Rattus norvegicus Cul2 (Cullin 2)

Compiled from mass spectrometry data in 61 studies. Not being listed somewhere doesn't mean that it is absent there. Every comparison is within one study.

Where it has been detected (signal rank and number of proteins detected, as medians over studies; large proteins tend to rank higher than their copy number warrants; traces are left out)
* primitive heart tube	no. 720 of 7100 (1 study)
* neurointermediate lobe of pituitary	no. 780 of 7400 (2 studies, 660 to 910)
* heart primordium	no. 810 of 7200 (1 study)
* medial prefrontal cortex	no. 670 of 4500 (1 study)
* nucleus accumbens	no. 1100 of 5900 (2 studies, 660 to 1400)
* oligodendrocyte precursor cells	no. 860 of 3400 (1 study)
* frontal cortex	no. 1200 of 5800 (2 studies, 1100 to 1300)
* INS-1E cells	no. 1300 of 6300 (2 studies, 1100 to 1600)
* medial amygdala	no. 1200 of 4500 (1 study)
* hippocampus	no. 1300 of 4600 (8 studies, middle half 860 to 1700)
* cortical neurons	no. 1400 of 4700 (1 study)
* cerebrospinal fluid	no. 660 of 990 (1 study)
* INS-1 cells	no. 1500 of 5000 (1 study)
* spermatocytes	no. 1500 of 4300 (1 study)
* spinal cord	no. 1800 of 6700 (2 studies, 1700 to 2000)
* left atrium	no. 1700 of 5600 (1 study)
* heart left ventricle	no. 1400 of 3400 (3 studies, 810 to 2000)
* cerebral cortex	no. 1500 of 3900 (1 study)
* right atrium	no. 1800 of 5700 (1 study)
* left ventricle	no. 1800 of 5400 (1 study)
* neocortex	no. 1400 of 3300 (1 study)
* right ventricle	no. 1800 of 5300 (1 study)
* spermatids	no. 1600 of 4200 (1 study)
* PC12 cells	no. 1600 of 3900 (1 study)
* liver	no. 1600 of 3700 (7 studies, 390 to 2200)
* brain	no. 1600 of 3600 (4 studies, 810 to 2600)
* trigeminal ganglion	no. 1900 of 4800 (1 study)
* thymus	no. 1700 of 3800 (1 study)
* testis	no. 2100 of 5600 (1 study)
* cerebellar white matter	no. 2000 of 4900 (1 study)
* NR8383 cells	no. 2200 of 6000 (1 study)
* cardiomyocytes	no. 2100 of 4800 (2 studies, 1500 to 2700)
* astrocytes	no. 1900 of 3700 (1 study)
* R28 cells	no. 2100 of 4200 (1 study)
* heart	no. 2200 of 4600 (5 studies, 1200 to 2400)
* glomerulus	no. 2600 of 6200 (1 study)
* cardiomyocyte-neuron co-culture	no. 1700 of 2500 (1 study)
* kidney	no. 2900 of 7300 (3 studies, 2800 to 2900)
* bone marrow mesenchymal stromal cells	no. 3000 of 7300 (1 study)
* lung	no. 3100 of 7600 (2 studies, 2800 to 3500)
* prostate	no. 2200 of 3900 (1 study)
* skeletal muscle	no. 2200 of 3400 (1 study)
* kidney tubules	no. 2900 of 5900 (1 study)
* cerebellum molecular layer	no. 2700 of 5100 (1 study)
* cultured neuronal cells	no. 3000 of 6300 (1 study)
* Sertoli cells	no. 2800 of 4400 (1 study)

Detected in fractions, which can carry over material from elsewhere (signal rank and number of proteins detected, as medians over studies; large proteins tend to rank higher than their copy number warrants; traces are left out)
* INS-1E cells, cytoplasm	no. 600 of 6800 (1 study)
* frontal cortex, synaptosomes	no. 1400 of 6700 (1 study)
* INS-1E cells, nucleus	no. 2700 of 9300 (1 study)

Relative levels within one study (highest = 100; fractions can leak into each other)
* fractions of INS-1E cells: cytoplasm 100, whole 41, nucleus 13, membranes 9

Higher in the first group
* 3 days of differentiation vs undifferentiated myoblasts [membrane-enriched fraction of rat L6 myoblast cell line differentiated into myotubes]: 1.4x (n=3)
* 7-day myotubes vs undifferentiated myoblasts [membrane-enriched fraction of rat L6 myoblast cell line differentiated into myotubes]: 1.7x (n=3)

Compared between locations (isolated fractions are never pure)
* cytoplasm vs total lysate [Rattus norvegicus INS-1E cells]: 1.9x higher (n=3)
* membrane fraction vs total lysate [Rattus norvegicus INS-1E cells]: 5.4x lower (n=3)
* nucleus vs total lysate [Rattus norvegicus INS-1E cells]: 3.5x lower (n=3)
* testis vs kidney [Rattus norvegicus]: 1.6x higher (n=4)